== Drosophila melanogaster AIF, Putative apoptosis-inducing factor 1, mitochondrial [Q9VQ79] ==

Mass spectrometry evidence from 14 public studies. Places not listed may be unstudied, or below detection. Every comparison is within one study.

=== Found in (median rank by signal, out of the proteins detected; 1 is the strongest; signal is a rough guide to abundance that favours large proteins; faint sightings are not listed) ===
- testis: rank 790 of 5700 (1 study)
- whole body: rank 1200 of 4900 (2 studies)
- flight muscle: rank 820 of 2200 (1 study)
- head: rank 1300 of 4600 (4 studies, 500 to 1500)
- female reproductive tract: rank 900 of 1700 (1 study)
- larva: rank 2000 of 5100 (2 studies, 1800 to 2200)
- midgut: rank 1400 of 2400 (1 study)
- prepupa: rank 2800 of 6900 (1 study)

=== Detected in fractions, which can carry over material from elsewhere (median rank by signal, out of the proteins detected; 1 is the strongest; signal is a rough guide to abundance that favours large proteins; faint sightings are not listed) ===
- Kc167 cells, nucleus: rank 640 of 3600 (1 study)
- S2 cells, lipid droplets: rank 1100 of 4100 (1 study)

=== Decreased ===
- salm knockdown vs wild type, in indirect flight muscles of adult Drosophila melanogaster: 2× (n=2)

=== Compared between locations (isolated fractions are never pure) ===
- jump muscle vs flight muscle, in Drosophila melanogaster: 5.8× lower (n=2)